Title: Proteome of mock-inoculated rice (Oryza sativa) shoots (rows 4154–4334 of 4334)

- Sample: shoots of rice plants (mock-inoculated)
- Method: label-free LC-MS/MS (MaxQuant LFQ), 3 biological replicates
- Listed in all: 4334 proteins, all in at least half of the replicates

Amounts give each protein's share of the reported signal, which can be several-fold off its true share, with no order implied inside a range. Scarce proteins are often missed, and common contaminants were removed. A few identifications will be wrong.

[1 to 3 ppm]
Gene name,Protein name
134P10.10,Os06g0133600 protein
ABCG36,ABC transporter G family member 36
CM-LOX2,"Probable lipoxygenase 8, chloroplastic"
HAK9,Probable potassium transporter 9
KIN7D,"Kinesin-like protein KIN-7D, chloroplastic"
KINUB,Kinesin-like protein KIN-UB
LOC_Os03g03180,Os03g0123600 protein
LOC_Os03g05920,"FAD binding domain containing protein, expressed"
LOC_Os03g11120,methionine--tRNA ligase
LOC_Os03g11560,"Digalactosyldiacylglycerol synthase 2, chloroplastic"
LOC_Os03g13930,Os03g0242900 protein
LOC_Os03g14500,Expressed protein
LOC_Os03g19580,Expressed protein
LOC_Os03g21940,Ribosomal protein L19
LOC_Os03g37580,"Modifier of rudimentary protein, expressed"
LOC_Os03g43420,Os03g0633900 protein
LOC_Os03g46310,Expressed protein
LOC_Os03g48710,Expressed protein
LOC_Os03g49960,Expressed protein
LOC_Os03g50390,non-specific serine/threonine protein kinase
LOC_Os03g55730,BOS complex subunit TMEM147
LOC_Os03g57130,"Cell differentiation protein rcd1, putative, expressed"
LOC_Os03g57280,tRNA (guanine(26)-N(2))-dimethyltransferase
LOC_Os03g58740,Expressed protein
LOC_Os10g01540,"Notchless, putative, expressed"
LOC_Os10g04620,"Hydrolase, alpha/beta fold family protein, putative, expressed"
LOC_Os10g07270,Ubiquitin carboxyl-terminal hydrolase
LOC_Os10g33290,Os10g0471400 protein
LOC_Os10g34910,Os10g0490800 protein
LOC_Os10g35470,procollagen-proline 4-dioxygenase
LOC_Os10g36310,F-box protein interaction domain containing protein
LOC_Os10g39260,"Eukaryotic aspartyl protease family protein, expressed"
LOC_Os10g42830,Os10g0579200 protein
LOC_Os11g05870,"Harpin-induced protein 1 containing protein, expressed"
LOC_Os11g18880,Os11g0293900 protein
LOC_Os11g25860,Os11g0445300 protein
LOC_Os11g27400,"Glycosyl hydrolases family 18 protein, expressed"
LOC_Os11g33394,Expressed protein
LOC_Os11g37730,"Glutathione S-transferase, N-terminal domain containing protein, expressed"
LOC_Os12g06670,non-specific serine/threonine protein kinase
LOC_Os12g33020,"Mitochondrial import inner membrane translocase subunit Tim17/Tim22/Tim23 family protein, putative, expressed"
LOX1.1,Linoleate 9S-lipoxygenase 2
Os01g0208600,SCAR-like protein 2
Os01g0215000,Os01g0215000 protein
Os01g0223900,Receptor-like serine/threonine-protein kinase
Os01g0242600,Os01g0242600 protein
Os01g0335700,Os01g0335700 protein
Os01g0513100,Probable protein phosphatase 2C 3
Os01g0610400,Os01g0610400 protein
Os01g0658500,ESCRT-II complex subunit VPS25
Os01g0688200,Os01g0688200 protein
Os01g0694900,Os01g0694900 protein
Os01g0741200,Os01g0741200 protein
Os01g0748600,Os01g0748600 protein
Os01g0781000,Vacuolar protein sorting-associated protein 28 homolog
Os01g0793500,Os01g0793500 protein
Os01g0827700,Os01g0827700 protein
Os01g0828100,Os01g0828100 protein
Os01g0879200,Dirigent protein
Os01g0926700/Os04g0398600,Probable glucuronosyltransferase Os01g0926700
Os01g0929200,non-specific serine/threonine protein kinase
Os02g0139600,aspartate--tRNA ligase
Os02g0162200,Os02g0162200 protein
Os02g0167000,Os02g0167000 protein
Os02g0203300,Glycosyltransferase
Os02g0228300,non-specific serine/threonine protein kinase
Os02g0243300,Glycosyltransferase
Os02g0273000,Uridine kinase
Os02g0511600,Os02g0511600 protein
Os02g0617300,Os02g0617300 protein
Os02g0697600,Os02g0697600 protein
Os02g0745600,Os02g0745600 protein
Os02g0748100,Os02g0748100 protein
Os02g0752000,Os02g0752000 protein
Os02g0755000,Methyltransferase
Os02g0786000,Os02g0786000 protein
Os03g0199100,UPF0496 protein 1
Os03g0379700,Os03g0379700 protein
Os03g0668900,Acidic leucine-rich nuclear phosphoprotein 32-related protein 2
Os03g0738900,Os03g0738900 protein
Os03g0765800,Os03g0765800 protein
Os03g0777600,Os03g0777600 protein
Os04g0117100,Os04g0117100 protein
Os04g0164900,Os04g0164900 protein
Os04g0370900,Os04g0370900 protein
Os04g0379700,Os04g0379700 protein
Os04g0416000,Os04g0416000 protein
Os04g0435500,Os04g0435500 protein
Os04g0453400,Os04g0453400 protein
Os04g0517300,Os04g0517300 protein
Os04g0518000,Adenosine kinase
Os04g0532100,Os04g0532100 protein
Os04g0555400,Os04g0555400 protein
Os04g0563801,Os04g0563801 protein
Os04g0603000,glucose-6-phosphate 1-epimerase
Os04g0612500,Os04g0612500 protein
Os04g0692800,Os04g0692800 protein
Os05g0101400,Large ribosomal subunit protein bL28c
Os05g0122600,Os05g0122600 protein
Os05g0179950,Glycosyltransferase
Os05g0292200,Os05g0292200 protein
Os05g0323800,Os05g0323800 protein
Os05g0392050,Os05g0392050 protein
Os05g0524300,Os05g0524300 protein
Os05g0545600,Os05g0545600 protein
Os05g0546500,Os05g0546500 protein
Os05g0555600,"Glutamate synthase 2 [NADH], chloroplastic"
Os06g0102300,glutathione gamma-glutamylcysteinyltransferase
Os06g0106000,Putative septum site-determining protein MinD
Os06g0112800,Os06g0112800 protein
Os06g0116300,Os06g0116300 protein
Os06g0121200,Os06g0121200 protein
Os06g0129700,Os06g0129700 protein
Os06g0246000,G-box binding protein
Os06g0284800,Os06g0284800 protein
Os06g0339800,Large ribosomal subunit protein uL30m
Os06g0535100,Putative DEAD-box ATP-dependent RNA helicase 51
Os06g0571100,histone deacetylase
Os06g0601100,Os06g0601100 protein
Os07g0124900,Os07g0124900 protein
Os07g0167000,Eukaryotic translation initiation factor 3 subunit E
Os07g0227800,Os07g0227800 protein
Os07g0249200,Os07g0249200 protein
Os07g0476200,Os07g0476200 protein
Os07g0561101,Os07g0561101 protein
Os07g0570500,Os07g0570500 protein
Os07g0573300,Os07g0573300 protein
Os07g0622700,Os07g0622700 protein
Os08g0124000,non-specific serine/threonine protein kinase
Os08g0190300,Os08g0190300 protein
Os08g0203400,non-specific serine/threonine protein kinase
Os08g0203600,Os08g0203600 protein
Os08g0277900,Os08g0277900 protein
Os08g0343300,Os08g0343300 protein
Os08g0439150,Defective in cullin neddylation protein
Os08g0439900,Os08g0439900 protein
Os08g0480100,Os08g0480100 protein
Os08g0557800,Fatty acyl-CoA reductase
Os08g0558600,Os08g0558600 protein
Os09g0252000,Os09g0252000 protein
Os09g0266400,GPI inositol-deacylase
Os09g0266600,Os09g0266600 protein
Os09g0355400,non-specific serine/threonine protein kinase
Os09g0425900,Os09g0425900 protein
Os09g0509300,Os09g0509300 protein
Os09g0558000,Probable protein phosphatase 2C 70
Os09g0572700,Os09g0572700 protein
Os10g0457500,Inosine triphosphate pyrophosphatase
Os11g0137300,Os11g0137300 protein
Os11g0183800,Os11g0183800 protein
Os11g0249900,non-specific serine/threonine protein kinase
Os11g0670700,Vacuolar protein sorting-associated protein
Os12g0235700,non-specific serine/threonine protein kinase
Os12g0641100,Os12g0641100 protein
OsSERK1,non-specific serine/threonine protein kinase
rpoC2,DNA-directed RNA polymerase subunit beta''
RPS26,Small ribosomal subunit protein eS26
SERR,Serine racemase
SIK1,LRR receptor-like serine/threonine-protein kinase SIK1
SLM1,hydroperoxide dehydratase
SUT1,Sucrose transport protein SUT1

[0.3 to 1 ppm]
Gene,Protein
AMT1-1,Ammonium transporter 1 member 1
LOC_Os03g21230,non-specific serine/threonine protein kinase
LOC_Os10g26640,"Complex 1 family protein, putative, expressed"
LOC_Os10g36400,Expressed protein
LOC_Os12g07590,protein-tyrosine-phosphatase
LYP4,LysM domain-containing GPI-anchored protein LYP4
Os02g0565100,Nucleoside diphosphate kinase
Os02g0615800,Receptor kinase-like protein Xa21
Os04g0405300,Os04g0405300 protein
Os04g0415200,HVA22-like protein
Os04g0419700,Receptor-like serine/threonine-protein kinase
Os04g0658300,"Ribulose bisphosphate carboxylase/oxygenase activase, chloroplastic"
Os07g0577300,"glucan endo-1,3-beta-D-glucosidase"
Os07g0619800,Os07g0619800 protein
Os07g0661100,UDP-N-acetylglucosamine--dolichyl-phosphate N-acetylglucosaminephosphotransferase
Os09g0558300,Os09g0558300 protein
OS9,Protein OS-9 homolog
YSL14,Probable metal-nicotianamine transporter YSL14

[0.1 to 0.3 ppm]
Symbol,Name
Os05g0112800,Os05g0112800 protein
Os07g0538200,Os07g0538200 protein